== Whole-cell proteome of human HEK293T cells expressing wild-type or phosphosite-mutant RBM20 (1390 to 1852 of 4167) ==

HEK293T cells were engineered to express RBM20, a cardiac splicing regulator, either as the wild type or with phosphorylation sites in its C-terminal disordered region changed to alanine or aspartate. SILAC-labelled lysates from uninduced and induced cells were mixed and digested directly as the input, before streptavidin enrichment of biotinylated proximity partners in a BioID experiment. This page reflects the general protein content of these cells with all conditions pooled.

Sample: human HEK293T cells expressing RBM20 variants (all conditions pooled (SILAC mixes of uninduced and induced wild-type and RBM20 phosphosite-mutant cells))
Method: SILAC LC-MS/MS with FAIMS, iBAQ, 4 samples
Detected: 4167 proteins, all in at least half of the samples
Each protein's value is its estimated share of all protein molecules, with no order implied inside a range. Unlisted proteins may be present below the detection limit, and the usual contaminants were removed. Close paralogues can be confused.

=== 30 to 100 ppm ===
gene,protein_id,description
AAAS,Q9NRG9,Aladin
AAGAB,Q6PD74,Alpha- and gamma-adaptin-binding protein p34
AATF,Q9NY61,Protein AATF
ACOT9,Q9Y305,"Acyl-coenzyme A thioesterase 9, mitochondrial"
ADK,P55263,Adenosine kinase
ADRM1,Q16186,Proteasomal ubiquitin receptor ADRM1
AGPS,O00116,"Alkyldihydroxyacetonephosphate synthase, peroxisomal"
AIF1L,Q9BQI0,Allograft inflammatory factor 1-like
AK3,Q9UIJ7,"GTP:AMP phosphotransferase AK3, mitochondrial"
AK4,P27144,"Adenylate kinase 4, mitochondrial"
AK6,Q9Y3D8,Adenylate kinase isoenzyme 6
AKAP13,Q12802,A-kinase anchor protein 13
AKAP8L,Q9ULX6,A-kinase anchor protein 8-like
ALDH3A2,P51648,Aldehyde dehydrogenase family 3 member A2
ALDOC,P09972,Fructose-bisphosphate aldolase C
AP1G1,O43747,AP-1 complex subunit gamma-1
AP1M1,Q9BXS5,AP-1 complex subunit mu-1
AP2S1,P53680,AP-2 complex subunit sigma
AP3B1,O00203,AP-3 complex subunit beta-1
APEH,P13798,Acylamino-acid-releasing enzyme
ARF5,P84085,ADP-ribosylation factor 5
ARF6,P62330,ADP-ribosylation factor 6
ARFGAP1,Q8N6T3,ADP-ribosylation factor GTPase-activating protein 1
ARFIP1,P53367,Arfaptin-1
ARL2,P36404,ADP-ribosylation factor-like protein 2
ARPC1B,O15143,Actin-related protein 2/3 complex subunit 1B
ARPC5L,Q9BPX5,Actin-related protein 2/3 complex subunit 5-like protein
ASAH1,Q13510,Acid ceramidase
ATAD1,Q8NBU5,Outer mitochondrial transmembrane helix translocase
ATG5,Q9H1Y0,Autophagy protein 5
ATP6V0D1,P61421,V-type proton ATPase subunit d 1
ATP6V1D,Q9Y5K8,V-type proton ATPase subunit D
ATPAF1,Q5TC12,ATP synthase mitochondrial F1 complex assembly factor 1
ATXN2L,Q8WWM7,Ataxin-2-like protein
BAX,Q07812,Apoptosis regulator BAX
BCAT1,P54687,"Branched-chain-amino-acid aminotransferase, cytosolic"
BCS1L,Q9Y276,Mitochondrial chaperone BCS1
BOP1,Q14137,Ribosome biogenesis protein BOP1
C19orf53,Q9UNZ5,Leydig cell tumor 10 kDa protein homolog
C8orf33,Q9H7E9,UPF0488 protein C8orf33
CAB39,Q9Y376,Calcium-binding protein 39
CADM1,Q9BY67,Cell adhesion molecule 1
CARS2,Q9HA77,"Probable cysteine--tRNA ligase, mitochondrial"
CAT,P04040,Catalase
CBFB,Q13951,Core-binding factor subunit beta
CCAR1,Q8IX12,Cell division cycle and apoptosis regulator protein 1
CCNB1,P14635,G2/mitotic-specific cyclin-B1
CD2AP,Q9Y5K6,CD2-associated protein
CD2BP2,O95400,CD2 antigen cytoplasmic tail-binding protein 2
CD9,P21926,CD9 antigen
CD99,P14209,CD99 antigen
CDC123,O75794,Translation initiation factor eIF2 assembly protein
CFAP20,Q9Y6A4,Cilia- and flagella-associated protein 20
CFAP298,P57076,Cilia- and flagella-associated protein 298
CGGBP1,Q9UFW8,CGG triplet repeat-binding protein 1
CHAF1B,Q13112,Chromatin assembly factor 1 subunit B
CHD4,Q14839,Chromodomain-helicase-DNA-binding protein 4
CHLSN,Q9BRJ6,Protein cholesin
CHMP5,Q9NZZ3,Charged multivesicular body protein 5
CHP1,Q99653,Calcineurin B homologous protein 1
CIAPIN1,Q6FI81,Anamorsin
CKAP5,Q14008,Cytoskeleton-associated protein 5
CLN6,Q9NWW5,Ceroid-lipofuscinosis neuronal protein 6
CLPB,Q9H078,Mitochondrial disaggregase
CNBP,P62633,CCHC-type zinc finger nucleic acid binding protein
CNP,P09543,"2',3'-cyclic-nucleotide 3'-phosphodiesterase"
COLGALT1,Q8NBJ5,Procollagen galactosyltransferase 1
COPB2,P35606,Coatomer subunit beta'
COPS7B,Q9H9Q2,COP9 signalosome complex subunit 7b
COQ8A,Q8NI60,"Atypical kinase COQ8A, mitochondrial"
CPOX,P36551,"Oxygen-dependent coproporphyrinogen-III oxidase, mitochondrial"
CPVL,Q9H3G5,Probable serine carboxypeptidase CPVL
CRK,P46108,Adapter molecule crk
CRMP1,Q14194,Dihydropyrimidinase-related protein 1
CSK,P41240,Tyrosine-protein kinase CSK
CSNK1A1,P48729,Casein kinase I isoform alpha
CSRP2,Q16527,Cysteine and glycine-rich protein 2
CSTF1,Q05048,Cleavage stimulation factor subunit 1
CSTF2,P33240,Cleavage stimulation factor subunit 2
CSTF2T,Q9H0L4,Cleavage stimulation factor subunit 2 tau variant
CTBP2,P56545,C-terminal-binding protein 2
CTNNA1,P35221,Catenin alpha-1
CUL2,Q13617,Cullin-2
CUL3,Q13618,Cullin-3
CWC15,Q9P013,Spliceosome-associated protein CWC15 homolog
CYB5R1,Q9UHQ9,NADH-cytochrome b5 reductase 1
CYC1,P08574,"Cytochrome c1, heme protein, mitochondrial"
DAD1,P61803,Dolichyl-diphosphooligosaccharide--protein glycosyltransferase subunit DAD1
DAP3,P51398,Small ribosomal subunit protein mS29
DBN1,Q16643,Drebrin
DCTD,P32321,Deoxycytidylate deaminase
DCUN1D1,Q96GG9,DCN1-like protein 1
DDRGK1,Q96HY6,DDRGK domain-containing protein 1
DDX19A/DDX19B,Q9NUU7,ATP-dependent RNA helicase DDX19A
DDX23,Q9BUQ8,Probable ATP-dependent RNA helicase DDX23
DDX24,Q9GZR7,ATP-dependent RNA helicase DDX24
DDX42,Q86XP3,ATP-dependent RNA helicase DDX42
DHX30,Q7L2E3,ATP-dependent RNA helicase DHX30
DIMT1,Q9UNQ2,Dimethyladenosine transferase
DIS3,Q9Y2L1,Exosome complex exonuclease RRP44
DNAJC7,Q99615,DnaJ homolog subfamily C member 7
DNAJC9,Q8WXX5,DnaJ homolog subfamily C member 9
DNMT1,P26358,DNA (cytosine-5)-methyltransferase 1
DYNLT1,P63172,Dynein light chain Tctex-type 1
ECI2,O75521,Enoyl-CoA delta isomerase 2
EDC4,Q6P2E9,Enhancer of mRNA-decapping protein 4
EFHD2,Q96C19,EF-hand domain-containing protein D2
EHD4,Q9H223,EH domain-containing protein 4
EIF1B,O60739,Eukaryotic translation initiation factor 1b
EIF2A,Q9BY44,Eukaryotic translation initiation factor 2A
EIF2B2,P49770,Translation initiation factor eIF2B subunit beta
EIF2B3,Q9NR50,Translation initiation factor eIF2B subunit gamma
EIF2B4,Q9UI10,Translation initiation factor eIF2B subunit delta
ELMOD2,Q8IZ81,ELMO domain-containing protein 2
ENAH,Q8N8S7,Protein enabled homolog
ENOPH1,Q9UHY7,Enolase-phosphatase E1
EPB41L2,O43491,Band 4.1-like protein 2
ERGIC1,Q969X5,Endoplasmic reticulum-Golgi intermediate compartment protein 1
ESYT1,Q9BSJ8,Extended synaptotagmin-1
EXOSC1,Q9Y3B2,Exosome complex component CSL4
EXOSC10,Q01780,Exosome complex component 10
EXOSC2,Q13868,Exosome complex component RRP4
EXOSC4,Q9NPD3,Exosome complex component RRP41
EXOSC6,Q5RKV6,Exosome complex component MTR3
EXOSC7,Q15024,Exosome complex component RRP42
FAF2,Q96CS3,FAS-associated factor 2
FAHD1,Q6P587,"Oxaloacetate tautomerase FAHD1, mitochondrial"
FDFT1,P37268,Squalene synthase
FECH,P22830,"Ferrochelatase, mitochondrial"
FKBP2,P26885,Peptidyl-prolyl cis-trans isomerase FKBP2
FKBP5,Q13451,Peptidyl-prolyl cis-trans isomerase FKBP5
FKBP8,Q14318,Peptidyl-prolyl cis-trans isomerase FKBP8
FLOT1,O75955,Flotillin-1
FRG1,Q14331,Protein FRG1
FXN,Q16595,"Frataxin, mitochondrial"
FXR2,P51116,RNA-binding protein FXR2
G3BP2,Q9UN86,Ras GTPase-activating protein-binding protein 2
GABARAPL2,P60520,Gamma-aminobutyric acid receptor-associated protein-like 2
GALK1,P51570,Galactokinase
GALM,Q96C23,Galactose mutarotase
GATD1,Q8NB37,Glutamine amidotransferase-like class 1 domain-containing protein 1
GBA1,P04062,Lysosomal acid glucosylceramidase
GEMIN7,Q9H840,Gem-associated protein 7
GINS2,Q9Y248,DNA replication complex GINS protein PSF2
GINS3,Q9BRX5,DNA replication complex GINS protein PSF3
GLB1,P16278,Beta-galactosidase
GNB1L,Q9BYB4,Guanine nucleotide-binding protein subunit beta-like protein 1
GNL2,Q13823,Nucleolar GTP-binding protein 2
GNS,P15586,N-acetylglucosamine-6-sulfatase
GRSF1,Q12849,G-rich sequence factor 1
GSTK1,Q9Y2Q3,Glutathione S-transferase kappa 1
GTPBP1,O00178,GTP-binding protein 1
HDGFL2,Q7Z4V5,Hepatoma-derived growth factor-related protein 2
HEBP1,Q9NRV9,Heme-binding protein 1
HEXA,P06865,Beta-hexosaminidase subunit alpha
HEXIM1,O94992,Protein HEXIM1
HGS,O14964,Hepatocyte growth factor-regulated tyrosine kinase substrate
HIGD1A/HIGD1C,Q9Y241,"HIG1 domain family member 1A, mitochondrial"
HINT2,Q9BX68,Adenosine 5'-monophosphoramidase HINT2
HLA-C,P10321,"HLA class I histocompatibility antigen, C alpha chain"
HM13,Q8TCT9,Signal peptide peptidase
HMGN2,P05204,Non-histone chromosomal protein HMG-17
HMGN5,P82970,High mobility group nucleosome-binding domain-containing protein 5
HMOX2,P30519,Heme oxygenase 2
HSDL2,Q6YN16,Hydroxysteroid dehydrogenase-like protein 2
IAH1,Q2TAA2,Isoamyl acetate-hydrolyzing esterase 1 homolog
IARS2,Q9NSE4,"Isoleucine--tRNA ligase, mitochondrial"
IGF2BP2,Q9Y6M1,Insulin-like growth factor 2 mRNA-binding protein 2
IK,Q13123,Protein Red
ILVBL,A1L0T0,2-hydroxyacyl-CoA lyase 2
IMPDH1,P20839,Inosine-5'-monophosphate dehydrogenase 1
IPO9,Q96P70,Importin-9
IST1,P53990,IST1 homolog
ITGB1,P05556,Integrin beta-1
KGD4,P82909,Alpha-ketoglutarate dehydrogenase component 4
KIFBP,Q96EK5,KIF-binding protein
KLC1,Q07866,Kinesin light chain 1
KRR1,Q13601,KRR1 small subunit processome component homolog
LARP1,Q6PKG0,La-related protein 1
LARP4,Q71RC2,La-related protein 4
LAS1L,Q9Y4W2,Ribosomal biogenesis protein LAS1L
LASP1,Q14847,LIM and SH3 domain protein 1
LCMT1,Q9UIC8,Leucine carboxyl methyltransferase 1
LGALS3,P17931,Galectin-3
LGALS3BP,Q08380,Galectin-3-binding protein
LIN28B,Q6ZN17,Protein lin-28 homolog B
LIN7C,Q9NUP9,Protein lin-7 homolog C
LSM12,Q3MHD2,Protein LSM12
LYAR,Q9NX58,Cell growth-regulating nucleolar protein
LYPLA2,O95372,Acyl-protein thioesterase 2
M6PR,P20645,Cation-dependent mannose-6-phosphate receptor
MACROH2A2,Q9P0M6,Core histone macro-H2A.2
MAGED2,Q9UNF1,Melanoma-associated antigen D2
MAK16,Q9BXY0,Protein MAK16 homolog
MAP1B,P46821,Microtubule-associated protein 1B
MAP2K1,Q02750,Dual specificity mitogen-activated protein kinase kinase 1
MAP4,P27816,Microtubule-associated protein 4
MAPRE2,Q15555,Microtubule-associated protein RP/EB family member 2
METAP1,P53582,Methionine aminopeptidase 1
MEX3D,Q86XN8,RNA-binding protein MEX3D
MIX23,Q4VC31,Protein MIX23
MLEC,Q14165,Malectin
MLLT11,Q13015,Protein AF1q
MMAB,Q96EY8,Corrinoid adenosyltransferase MMAB
MMS19,Q96T76,MMS19 nucleotide excision repair protein homolog
MOGS,Q13724,Mannosyl-oligosaccharide glucosidase
MORF4L1,Q9UBU8,Mortality factor 4-like protein 1
MRE11,P49959,Double-strand break repair protein MRE11
MRPL1,Q9BYD6,Large ribosomal subunit protein uL1m
MRPL11,Q9Y3B7,Large ribosomal subunit protein uL11m
MRPL15,Q9P015,Large ribosomal subunit protein uL15m
MRPL16,Q9NX20,Large ribosomal subunit protein uL16m
MRPL17,Q9NRX2,Large ribosomal subunit protein bL17m
MRPL23,Q16540,Large ribosomal subunit protein uL23m
MRPL24,Q96A35,Large ribosomal subunit protein uL24m
MRPL27,Q9P0M9,Large ribosomal subunit protein bL27m
MRPL3,P09001,Large ribosomal subunit protein uL3m
MRPL38,Q96DV4,Large ribosomal subunit protein mL38
MRPL39,Q9NYK5,Large ribosomal subunit protein mL39
MRPL4,Q9BYD3,Large ribosomal subunit protein uL4m
MRPL43,Q8N983,Large ribosomal subunit protein mL43
MRPL44,Q9H9J2,Large ribosomal subunit protein mL44
MRPL46,Q9H2W6,Large ribosomal subunit protein mL46
MRPL49,Q13405,Large ribosomal subunit protein mL49
MRPS16,Q9Y3D3,Small ribosomal subunit protein bS16m
MRPS17,Q9Y2R5,Small ribosomal subunit protein uS17m
MRPS18C,Q9Y3D5,Small ribosomal subunit protein bS18m
MRPS2,Q9Y399,Small ribosomal subunit protein uS2m
MRPS23,Q9Y3D9,Small ribosomal subunit protein mS23
MRPS25,P82663,Small ribosomal subunit protein mS25
MRPS27,Q92552,Small ribosomal subunit protein mS27
MRPS31,Q92665,Small ribosomal subunit protein mS31
MRPS33,Q9Y291,Small ribosomal subunit protein mS33
MRPS7,Q9Y2R9,Small ribosomal subunit protein uS7m
MRPS9,P82933,Small ribosomal subunit protein uS9m
MSH6,P52701,DNA mismatch repair protein Msh6
MTCH1,Q9NZJ7,Mitochondrial carrier homolog 1
MTDH,Q86UE4,Protein LYRIC
NAA25,Q14CX7,"N-alpha-acetyltransferase 25, NatB auxiliary subunit"
NCAPG,Q9BPX3,Condensin complex subunit 3
NCBP1,Q09161,Nuclear cap-binding protein subunit 1
NCOA5,Q9HCD5,Nuclear receptor coactivator 5
NCSTN,Q92542,Nicastrin
NDUFA10,O95299,"NADH dehydrogenase [ubiquinone] 1 alpha subcomplex subunit 10, mitochondrial"
NDUFA11,Q86Y39,NADH dehydrogenase [ubiquinone] 1 alpha subcomplex subunit 11
NDUFA12,Q9UI09,NADH dehydrogenase [ubiquinone] 1 alpha subcomplex subunit 12
NDUFAF2,Q8N183,NADH dehydrogenase [ubiquinone] 1 alpha subcomplex assembly factor 2
NDUFB5,O43674,"NADH dehydrogenase [ubiquinone] 1 beta subcomplex subunit 5, mitochondrial"
NDUFB6,O95139,NADH dehydrogenase [ubiquinone] 1 beta subcomplex subunit 6
NDUFB9,Q9Y6M9,NADH dehydrogenase [ubiquinone] 1 beta subcomplex subunit 9
NDUFS6,O75380,"NADH dehydrogenase [ubiquinone] iron-sulfur protein 6, mitochondrial"
NDUFS8,O00217,"NADH dehydrogenase [ubiquinone] iron-sulfur protein 8, mitochondrial"
NFYC,Q13952,Nuclear transcription factor Y subunit gamma
NIF3L1,Q9GZT8,NIF3-like protein 1
NIPSNAP2,O75323,Protein NipSnap homolog 2
NLE1,Q9NVX2,Notchless protein homolog 1
NNT,Q13423,"NAD(P) transhydrogenase, mitochondrial"
NOC2L,Q9Y3T9,Nucleolar complex protein 2 homolog
NOL6,Q9H6R4,Nucleolar protein 6
NOL9,Q5SY16,Polynucleotide 5'-hydroxyl-kinase NOL9
NOMO1/NOMO3/NOMO2,Q15155,BOS complex subunit NOMO1
NOP53,Q9NZM5,Ribosome biogenesis protein NOP53
NPM3,O75607,Nucleoplasmin-3
NSA2,O95478,Ribosome biogenesis protein NSA2 homolog
NSDHL,Q15738,"Sterol-4-alpha-carboxylate 3-dehydrogenase, decarboxylating"
NUFIP2,Q7Z417,FMR1-interacting protein NUFIP2
NUMA1,A0A087WY61,
NUP133,Q8WUM0,Nuclear pore complex protein Nup133
NUP155,O75694,Nuclear pore complex protein Nup155
NUP210,Q8TEM1,Nuclear pore membrane glycoprotein 210
NUP58,Q9BVL2,Nucleoporin p58/p45
NXF1,Q9UBU9,Nuclear RNA export factor 1
OCIAD2,Q56VL3,OCIA domain-containing protein 2
OGA,O60502,Protein O-GlcNAcase
OSBPL8,Q9BZF1,Oxysterol-binding protein-related protein 8
PAIP1,Q9H074,Polyadenylate-binding protein-interacting protein 1
PAK2,Q13177,Serine/threonine-protein kinase PAK 2
PAK4,O96013,Serine/threonine-protein kinase PAK 4
PCLAF,Q15004,PCNA-associated factor
PCNP,Q8WW12,PEST proteolytic signal-containing nuclear protein
PDCD4,Q53EL6,Programmed cell death protein 4
PDCL3,Q9H2J4,Phosducin-like protein 3
PDE12,Q6L8Q7,"2',5'-phosphodiesterase 12"
PDE6D,O43924,"Retinal rod rhodopsin-sensitive cGMP 3',5'-cyclic phosphodiesterase subunit delta"
PDS5A,Q29RF7,Sister chromatid cohesion protein PDS5 homolog A
PELP1,Q8IZL8,"Proline-, glutamic acid- and leucine-rich protein 1"
PFKM,P08237,"ATP-dependent 6-phosphofructokinase, muscle type"
PGAM5,Q96HS1,"Serine/threonine-protein phosphatase PGAM5, mitochondrial"
PGP,A6NDG6,Glycerol-3-phosphate phosphatase
PHF6,Q8IWS0,PHD finger protein 6
PIP4K2C,Q8TBX8,Phosphatidylinositol 5-phosphate 4-kinase type-2 gamma
PITHD1,Q9GZP4,PITH domain-containing protein 1
PITPNA,Q00169,Phosphatidylinositol transfer protein alpha isoform
PITRM1,Q5JRX3,"Presequence protease, mitochondrial"
PLIN3,O60664,Perilipin-3
PMF1,Q6P1K2,Polyamine-modulated factor 1
PMVK,Q15126,Phosphomevalonate kinase
PNO1,Q9NRX1,RNA-binding protein PNO1
PNPO,Q9NVS9,Pyridoxine-5'-phosphate oxidase
PNPT1,Q8TCS8,"Polyribonucleotide nucleotidyltransferase 1, mitochondrial"
POGLUT3,Q7Z4H8,Protein O-glucosyltransferase 3
POLA2,Q14181,DNA polymerase alpha subunit B
POLDIP2,Q9Y2S7,Polymerase delta-interacting protein 2
POLR2E,P19388,"DNA-directed RNA polymerases I, II, and III subunit RPABC1"
POLR2G,P62487,DNA-directed RNA polymerase II subunit RPB7
PON2,Q15165,Serum paraoxonase/arylesterase 2
POU2F3/POU2F2/POU2F1,Q9UKI9,"POU domain, class 2, transcription factor 3"
PPIE,Q9UNP9,Peptidyl-prolyl cis-trans isomerase E
PPIH,O43447,Peptidyl-prolyl cis-trans isomerase H
PPIL3,Q9H2H8,Peptidyl-prolyl cis-trans isomerase-like 3
PPIL4,Q8WUA2,Peptidyl-prolyl cis-trans isomerase-like 4
PPME1,Q9Y570,Protein phosphatase methylesterase 1
PPP3R1,P63098,Calcineurin subunit B type 1
PPP4C,P60510,Serine/threonine-protein phosphatase 4 catalytic subunit
PQBP1,O60828,Polyglutamine-binding protein 1
PRKAR1A,P10644,cAMP-dependent protein kinase type I-alpha regulatory subunit
PRKAR2A,P13861,cAMP-dependent protein kinase type II-alpha regulatory subunit
PROCR,Q9UNN8,Endothelial protein C receptor
PRP4K,Q13523,Serine/threonine-protein kinase PRP4 homolog
PRPF4,O43172,U4/U6 small nuclear ribonucleoprotein Prp4
PRPS2,P11908,Ribose-phosphate pyrophosphokinase 2
PRRC1,Q96M27,Protein PRRC1
PSMF1,Q5QPM7,Proteasome inhibitor PI31 subunit
PSMG2,Q969U7,Proteasome assembly chaperone 2
PTCD3,Q96EY7,Small ribosomal subunit protein mS39
PTGES2,Q9H7Z7,Prostaglandin E synthase 2
PUM3,Q15397,Pumilio homolog 3
PURB,Q96QR8,Transcriptional regulator protein Pur-beta
PUS1,Q9Y606,Pseudouridylate synthase 1 homolog
PWP1,Q13610,Periodic tryptophan protein 1 homolog
PYGB,P11216,"Glycogen phosphorylase, brain form"
QKI,Q96PU8,KH domain-containing RNA-binding protein QKI
RAB14,P61106,Ras-related protein Rab-14
RAB35,Q15286,Ras-related protein Rab-35
RAB5A,P20339,Ras-related protein Rab-5A
RABIF,P47224,Guanine nucleotide exchange factor MSS4
RABL6,Q3YEC7,Rab-like protein 6
RAD23A,P54725,UV excision repair protein RAD23 homolog A
RBM10,P98175,RNA-binding protein 10
RBM22,Q9NW64,Pre-mRNA-splicing factor RBM22
RBM25,P49756,RNA-binding protein 25
RBM28,Q9NW13,RNA-binding protein 28
RBP1,P09455,Retinol-binding protein 1
RCOR1,Q9UKL0,REST corepressor 1
RFC2,P35250,Replication factor C subunit 2
RFC3,P40938,Replication factor C subunit 3
RFC4,P35249,Replication factor C subunit 4
RIDA,P52758,2-iminobutanoate/2-iminopropanoate deaminase
RIOK1,Q9BRS2,Serine/threonine-protein kinase RIO1
RMDN3,Q96TC7,Regulator of microtubule dynamics protein 3
RNASEH2A,O75792,Ribonuclease H2 subunit A
RNF2,Q99496,E3 ubiquitin-protein ligase RING2
RPAP3,Q9H6T3,RNA polymerase II-associated protein 3
RPE/RPEL1,Q96AT9,Ribulose-phosphate 3-epimerase
RPL36A/RPL36AL,P83881,Large ribosomal subunit protein eL42
RPP25L,Q8N5L8,Ribonuclease P protein subunit p25-like protein
RPP30,P78346,Ribonuclease P protein subunit p30
RRP15,Q9Y3B9,RRP15-like protein
RRP1B,Q14684,Ribosomal RNA processing protein 1 homolog B
RSU1,Q15404,Ras suppressor protein 1
RTN4,Q9NQC3,Reticulon-4
S100A13,Q99584,Protein S100-A13
SAFB,Q15424,Scaffold attachment factor B1
SAMHD1,Q9Y3Z3,Deoxynucleoside triphosphate triphosphohydrolase SAMHD1
SAP18,O00422,Histone deacetylase complex subunit SAP18
SCAMP2,O15127,Secretory carrier-associated membrane protein 2
SCARB2,Q14108,Lysosome membrane protein 2
SCFD1,Q8WVM8,Sec1 family domain-containing protein 1
SCO1,O75880,"Protein SCO1 homolog, mitochondrial"
SDHC,Q99643,"Succinate dehydrogenase cytochrome b560 subunit, mitochondrial"
SEC11A,P67812,Signal peptidase complex catalytic subunit SEC11A
SEC23A,Q15436,Protein transport protein Sec23A
SEC23IP,Q9Y6Y8,SEC23-interacting protein
SEC24C,P53992,Protein transport protein Sec24C
SEC61B,P60468,Protein transport protein Sec61 subunit beta
SEC63,Q9UGP8,Translocation protein SEC63 homolog
SELENOF,O60613,Selenoprotein F
SELENOI,Q9C0D9,Ethanolaminephosphotransferase 1
SFN,P31947,14-3-3 protein sigma
SFXN3,Q9BWM7,Sideroflexin-3
SH3GLB2,Q9NR46,Endophilin-B2
SHMT1,P34896,"Serine hydroxymethyltransferase, cytosolic"
SLC25A24,Q6NUK1,Mitochondrial adenyl nucleotide antiporter SLC25A24
SLC25A4,P12235,ADP/ATP translocase 1
SMARCC2,Q8TAQ2,SWI/SNF complex subunit SMARCC2
SMC1A,Q14683,Structural maintenance of chromosomes protein 1A
SMC2,O95347,Structural maintenance of chromosomes protein 2
SMC4,Q9NTJ3,Structural maintenance of chromosomes protein 4
SMNDC1,O75940,Survival of motor neuron-related-splicing factor 30
SNAP23,O00161,Synaptosomal-associated protein 23
SNAP29,O95721,Synaptosomal-associated protein 29
SNAPIN,O95295,SNARE-associated protein Snapin
SNW1,Q13573,SNW domain-containing protein 1
SNX1,Q13596,Sorting nexin-1
SPC25,Q9HBM1,Kinetochore protein Spc25
SRPK1,Q96SB4,SRSF protein kinase 1
SRPRB,Q9Y5M8,Signal recognition particle receptor subunit beta
SRRM1,Q8IYB3,Serine/arginine repetitive matrix protein 1
SRRM2,Q9UQ35,Serine/arginine repetitive matrix protein 2
STAM,Q92783,Signal transducing adapter molecule 1
SYPL1,C9JYN0,Synaptophysin like 1
TACO1,Q9BSH4,Translational activator of cytochrome c oxidase 1
TATDN1,Q6P1N9,Deoxyribonuclease TATDN1
TBL3,Q12788,Transducin beta-like protein 3
TCERG1,O14776,Transcription elongation regulator 1
TCOF1,Q13428,Treacle protein
TEX10,Q9NXF1,Testis-expressed protein 10
TFCP2,Q12800,Alpha-globin transcription factor CP2
TIPIN,Q9BVW5,TIMELESS-interacting protein
TM9SF3,Q9HD45,Transmembrane 9 superfamily member 3
TMED7,Q9Y3B3,Transmembrane emp24 domain-containing protein 7
TMEM256,Q8N2U0,Transmembrane protein 256
TMT1A,Q9H8H3,Thiol S-methyltransferase TMT1A
TMX2,Q9Y320,Thioredoxin-related transmembrane protein 2
TNPO3,Q9Y5L0,Transportin-3
TOMM70,O94826,Mitochondrial import receptor subunit TOM70
TP53,P04637,Cellular tumor antigen p53
TPP1,O14773,Tripeptidyl-peptidase 1
TPP2,P29144,Tripeptidyl-peptidase 2
TRIM25,Q14258,E3 ubiquitin/ISG15 ligase TRIM25
TRIM4,Q9C037,E3 ubiquitin-protein ligase TRIM4
TRIP13,Q15645,Pachytene checkpoint protein 2 homolog
TRMT1,Q9NXH9,tRNA (guanine(26)-N(2))-dimethyltransferase
TRMT10C,Q7L0Y3,tRNA methyltransferase 10 homolog C
TSR1,Q2NL82,Pre-rRNA-processing protein TSR1 homolog
TUBA1C,Q9BQE3,Tubulin alpha-1C chain
TWF1,Q12792,Twinfilin-1
TWF2,Q6IBS0,Twinfilin-2
TXNDC12,O95881,Thioredoxin domain-containing protein 12
TYMS,P04818,Thymidylate synthase
U2SURP,O15042,U2 snRNP-associated SURP motif-containing protein
UAP1,Q16222,UDP-N-acetylhexosamine pyrophosphorylase
UBE2A,P49459,Ubiquitin-conjugating enzyme E2 A
UBE2K,P61086,Ubiquitin-conjugating enzyme E2 K
UBE2T,Q9NPD8,Ubiquitin-conjugating enzyme E2 T
UBL4A,P11441,Ubiquitin-like protein 4A
UBR7,Q8N806,Putative E3 ubiquitin-protein ligase UBR7
UBTF,P17480,Nucleolar transcription factor 1
UGDH,O60701,UDP-glucose 6-dehydrogenase
UGGT1,Q9NYU2,UDP-glucose:glycoprotein glucosyltransferase 1
UNC119B,A6NIH7,Protein unc-119 homolog B
UNC45A,Q9H3U1,Protein unc-45 homolog A
UPF3B,Q9BZI7,Regulator of nonsense transcripts 3B
UQCC1,Q9NVA1,Ubiquinol-cytochrome c reductase complex assembly factor 1
USP10,Q14694,Ubiquitin carboxyl-terminal hydrolase 10
UTP15,Q8TED0,U3 small nucleolar RNA-associated protein 15 homolog
UTP4,Q969X6,U3 small nucleolar RNA-associated protein 4 homolog
VAMP3/VAMP2,Q15836,Vesicle-associated membrane protein 3
VAMP8,Q9BV40,Vesicle-associated membrane protein 8
VPS25,Q9BRG1,Vacuolar protein-sorting-associated protein 25
VPS4B,O75351,Vacuolar protein sorting-associated protein 4B
VTA1,Q9NP79,Vacuolar protein sorting-associated protein VTA1 homolog
WBP2,Q969T9,WW domain-binding protein 2
WDR18,Q9BV38,WD repeat-containing protein 18
WDR26,Q9H7D7,WD repeat-containing protein 26
WDR36,Q8NI36,WD repeat-containing protein 36
WDR43,Q15061,WD repeat-containing protein 43
WDR82,Q6UXN9,WD repeat-containing protein 82
XPO7,Q9UIA9,Exportin-7
XPOT,O43592,Exportin-T
XRN2,Q9H0D6,5'-3' exoribonuclease 2
ZC3H15,Q8WU90,Zinc finger CCCH domain-containing protein 15
ZRANB2,O95218,Zinc finger Ran-binding domain-containing protein 2